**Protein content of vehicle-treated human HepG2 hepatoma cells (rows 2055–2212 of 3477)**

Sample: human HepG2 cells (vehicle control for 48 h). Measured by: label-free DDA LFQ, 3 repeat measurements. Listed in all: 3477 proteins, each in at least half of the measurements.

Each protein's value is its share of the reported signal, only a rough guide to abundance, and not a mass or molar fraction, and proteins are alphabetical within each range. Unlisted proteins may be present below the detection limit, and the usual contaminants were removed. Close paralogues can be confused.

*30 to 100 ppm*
gene name	accession	protein
A8K6Q8	A8K6Q8	Transferrin receptor protein 1
AASS	Q9UDR5	Alpha-aminoadipic semialdehyde synthase, mitochondrial
ACAP2	Q15057	Arf-GAP with coiled-coil, ANK repeat and PH domain-containing protein 2
ACP1	P24666	Low molecular weight phosphotyrosine protein phosphatase
AGL	P35573	Glycogen debranching enzyme
AGO2	Q9UKV8	Protein argonaute-2
AHCYL1	O43865	S-adenosylhomocysteine hydrolase-like protein 1
ARFIP1	P53367	Arfaptin-1
ARRB1	P49407	Beta-arrestin-1
ASAP2	O43150	Arf-GAP with SH3 domain, ANK repeat and PH domain-containing protein 2
ASS1	P00966	Argininosuccinate synthase
ATP5MK	Q96IX5	ATP synthase F(0) complex subunit k, mitochondrial
ATP6V0D1	P61421	V-type proton ATPase subunit d 1
ATP6V1H	Q9UI12	V-type proton ATPase subunit H
BCAT2	O15382	Branched-chain-amino-acid aminotransferase, mitochondrial
BROX	Q5VW32	BRO1 domain-containing protein BROX
BTF3	P20290	Transcription factor BTF3
BUD31	P41223	Protein BUD31 homolog
C11orf68	Q9H3H3	UPF0696 protein C11orf68
CCDC86	Q9H6F5	Coiled-coil domain-containing protein 86
CELF1	Q92879	CUGBP Elav-like family member 1
CETN2	P41208	Centrin-2
CHD1L	Q86WJ1	Chromodomain-helicase-DNA-binding protein 1-like
CHP1	Q99653	Calcineurin B homologous protein 1
CISD1	Q9NZ45	CDGSH iron-sulfur domain-containing protein 1
CSK	P41240	Tyrosine-protein kinase CSK
DKFZp686A1765	Q68E05	Tumor protein D52-like 2, isoform CRA_f
DRAP1	Q14919	Dr1-associated corepressor
DSG2	Q14126	Desmoglein-2
DTX3L	Q8TDB6	E3 ubiquitin-protein ligase DTX3L
EIF4E2	B9A044	Eukaryotic translation initiation factor 4E type 2
EMC2	Q15006	ER membrane protein complex subunit 2
EMG1	Q92979	Ribosomal RNA small subunit methyltransferase NEP1
EML2	O95834	Echinoderm microtubule-associated protein-like 2
EPHA2	P29317	Ephrin type-A receptor 2
ERG28	Q9UKR5	Ergosterol biosynthetic protein 28 homolog
EXOC6B	Q9Y2D4	Exocyst complex component 6B
EXOC8	Q8IYI6	Exocyst complex component 8
EXOSC4	Q9NPD3	Exosome complex component RRP41
EXOSC7	Q15024	Exosome complex component RRP42
FAH	P16930	Fumarylacetoacetase
FUCA1	P04066	Tissue alpha-L-fucosidase
FYCO1	Q9BQS8	FYVE and coiled-coil domain-containing protein 1
GALNT1	Q10472	Polypeptide N-acetylgalactosaminyltransferase 1
GGCT	O75223	Gamma-glutamylcyclotransferase
GLRX5	Q86SX6	Glutaredoxin-related protein 5, mitochondrial
GOLM1	Q8NBJ4	Golgi membrane protein 1
GRIPAP1	A0A994J4E1	GRIP1 associated protein 1
GRK2	P25098	Beta-adrenergic receptor kinase 1
GSDMD	P57764	Gasdermin-D
GTF2F1	P35269	General transcription factor IIF subunit 1
GYG1	P46976	Glycogenin-1
H2AC20/H2AC18	Q16777	Histone H2A type 2-C
HARS2	P49590	Histidine--tRNA ligase, mitochondrial
HOOK3	Q86VS8	Protein Hook homolog 3
HRAS	P01112	GTPase HRas
HSDL2	Q6YN16	Hydroxysteroid dehydrogenase-like protein 2
HTATSF1	O43719	17S U2 SnRNP complex component HTATSF1
IGBP1	P78318	Immunoglobulin-binding protein 1
IGF2BP1	Q9NZI8	Insulin-like growth factor 2 mRNA-binding protein 1
INTS13	Q9NVM9	Integrator complex subunit 13
KDSR	Q06136	3-ketodihydrosphingosine reductase
KIF2A	O00139	Kinesin-like protein KIF2A
LAMTOR5	O43504	Ragulator complex protein LAMTOR5
LIMCH1	E9PDJ9	LIM and calponin homology domains 1
LIPA	P38571	Lysosomal acid lipase/cholesteryl ester hydrolase
LMF2	Q9BU23	Lipase maturation factor 2
LSM8	O95777	U6 snRNA-associated Sm-like protein LSm8
LZIC	Q8WZA0	Protein LZIC
MAGEB2	O15479	Melanoma-associated antigen B2
MIX23	Q4VC31	Protein MIX23
MMGT1	Q8N4V1	ER membrane protein complex subunit 5
MRPL19	P49406	Large ribosomal subunit protein bL19m
MRPL27	Q9P0M9	Large ribosomal subunit protein bL27m
MRPL38	Q96DV4	Large ribosomal subunit protein mL38
MRPL39	Q9NYK5	Large ribosomal subunit protein mL39
MRPL45	Q9BRJ2	Large ribosomal subunit protein mL45
MRPL49	Q13405	Large ribosomal subunit protein mL49
MRPL9	Q9BYD2	Large ribosomal subunit protein bL9m
MRPS30	Q9NP92	Large ribosomal subunit protein mL65
MRRF	Q96E11	Ribosome-recycling factor, mitochondrial
ND5	D7P652	NADH-ubiquinone oxidoreductase chain 5
NDUFV2	P19404	NADH dehydrogenase [ubiquinone] flavoprotein 2, mitochondrial
NEMF	O60524	Ribosome quality control complex subunit NEMF
NENF	Q9UMX5	Neudesin
NF2	P35240	Merlin
NFKB1	P19838	Nuclear factor NF-kappa-B p105 subunit
NFS1	Q9Y697	Cysteine desulfurase
NFU1	Q9UMS0	NFU1 iron-sulfur cluster scaffold homolog, mitochondrial
NHP2	Q9NX24	H/ACA ribonucleoprotein complex subunit 2
NOL6	Q9H6R4	Nucleolar protein 6
NPEPL1	Q8NDH3	Probable aminopeptidase NPEPL1
NPTN	Q9Y639	Neuroplastin
NUB1	Q9Y5A7	NEDD8 ultimate buster 1
NUDT2	P50583	Bis(5'-nucleosyl)-tetraphosphatase [asymmetrical]
NUMB	P49757	Protein numb homolog
NUP160	Q12769	Nuclear pore complex protein Nup160
NUP62	P37198	Nuclear pore glycoprotein p62
OGT	A0A8V8TQ64	UDP-N-acetylglucosamine--peptide N-acetylglucosaminyltransferase 110 kDa subunit
OSBPL9	Q96SU4	Oxysterol-binding protein-related protein 9
P3H3	Q8IVL6	Prolyl 3-hydroxylase 3
PARP4	Q9UKK3	Protein mono-ADP-ribosyltransferase PARP4
PAWR	Q96IZ0	PRKC apoptosis WT1 regulator protein
PCBD1	P61457	Pterin-4-alpha-carbinolamine dehydratase
PCID2	Q5JVF3	PCI domain-containing protein 2
PEF1	Q9UBV8	Peflin
PGM2L1	Q6PCE3	Glucose 1,6-bisphosphate synthase
PIGK	Q92643	GPI-anchor transamidase
PIGT	A0A1W2PP57	Phosphatidylinositol glycan anchor biosynthesis class T
PKN2	Q16513	Serine/threonine-protein kinase N2
PLAT	P00750	Tissue-type plasminogen activator
POLR2E	P19388	DNA-directed RNA polymerases I, II, and III subunit RPABC1
PPIG	Q13427	Peptidyl-prolyl cis-trans isomerase G
PPP2R5D	Q14738	Serine/threonine-protein phosphatase 2A 56 kDa regulatory subunit delta isoform
PRKCA	P17252	Protein kinase C alpha type
PRP4K	Q13523	Serine/threonine-protein kinase PRP4 homolog
PRPF3	O43395	U4/U6 small nuclear ribonucleoprotein Prp3
PRPS1	P60891	Ribose-phosphate pyrophosphokinase 1
PSMG1	O95456	Proteasome assembly chaperone 1
PTPN12	Q05209	Tyrosine-protein phosphatase non-receptor type 12
RAB18	Q9NP72	Ras-related protein Rab-18
RAP1B/RAP1BL	P61224	Ras-related protein Rap-1b
RBM26	Q5T8P6	RNA-binding protein 26
RFC4	P35249	Replication factor C subunit 4
RHEB	Q15382	GTP-binding protein Rheb
RMDN1	Q96DB5	Regulator of microtubule dynamics protein 1
RRAS2	P62070	Ras-related protein R-Ras2
RTF1	Q92541	RNA polymerase-associated protein RTF1 homolog
SAMD9	Q5K651	Sterile alpha motif domain-containing protein 9
SCAMP2	O15127	Secretory carrier-associated membrane protein 2
SCD	O00767	Stearoyl-CoA desaturase
SDF2	Q99470	Stromal cell-derived factor 2
SERINC1	Q9NRX5	Serine incorporator 1
SERPINB8	P50452	Serpin B8
SH3BP1	Q9Y3L3	SH3 domain-binding protein 1
SLC12A2	P55011	Solute carrier family 12 member 2
SMAP1	Q8IYB5	Stromal membrane-associated protein 1
SMCHD1	A6NHR9	Structural maintenance of chromosomes flexible hinge domain-containing protein 1
SRP19	P09132	Signal recognition particle 19 kDa protein
SRR	Q9GZT4	Serine racemase
SSH3	Q8TE77	Protein phosphatase Slingshot homolog 3
STXBP2	Q15833	Syntaxin-binding protein 2
SYNJ2	O15056	Synaptojanin-2
SYNJ2BP	P57105	Synaptojanin-2-binding protein
TAP1	Q03518	Antigen peptide transporter 1
TBC1D9B	Q66K14	TBC1 domain family member 9B
THBS1	P07996	Thrombospondin-1
THOC5	Q13769	THO complex subunit 5
TMED1	Q13445	Transmembrane emp24 domain-containing protein 1
TMEM41B	Q5BJD5	Transmembrane protein 41B
TNPO2	O14787	Transportin-2
UBE2O	Q9C0C9	(E3-independent) E2 ubiquitin-conjugating enzyme
UTP18	Q9Y5J1	U3 small nucleolar RNA-associated protein 18 homolog
VAV2	P52735	Guanine nucleotide exchange factor VAV2
WDR44	Q5JSH3	WD repeat-containing protein 44
WDR5	P61964	WD repeat-containing protein 5
YTHDF2	Q9Y5A9	YTH domain-containing family protein 2
ZPR1	O75312	Zinc finger protein ZPR1